Title: Family with sequence similarity 192, member A (Fam192a) in Rattus norvegicus

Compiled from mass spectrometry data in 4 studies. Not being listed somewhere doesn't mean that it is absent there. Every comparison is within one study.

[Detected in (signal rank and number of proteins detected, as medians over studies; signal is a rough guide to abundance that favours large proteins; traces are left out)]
heart primordium  #1800 of 7200 (1 study)
primitive heart tube  #2400 of 7100 (1 study)
heart  #4000 of 6700 (1 study)
neurointermediate lobe of pituitary  #4500 of 6800 (1 study)

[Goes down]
Tbx18 transduction vs GFP transduction — neonatal rat ventricular myocytes in culture — 1.4x (n=5)